**REH2 (RNA editing associated helicase 2) in Trypanosoma brucei [Q581T1]**

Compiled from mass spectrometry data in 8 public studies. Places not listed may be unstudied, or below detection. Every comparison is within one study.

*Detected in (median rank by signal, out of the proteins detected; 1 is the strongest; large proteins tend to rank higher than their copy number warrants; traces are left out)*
- cultured cells: #1100 of 3200 (4 studies, 660 to 2500)
- bloodstream form: #2400 of 3900 (1 study)
- bloodstream-form parasites (Trypanosoma brucei brucei with Mus musculus): #2900 of 5300 (1 study)

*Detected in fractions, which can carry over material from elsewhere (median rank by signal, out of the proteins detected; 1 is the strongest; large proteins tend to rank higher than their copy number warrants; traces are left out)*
- cultured cells, mitochondria-enriched fraction: #490 of 3000 (2 studies, 440 to 530)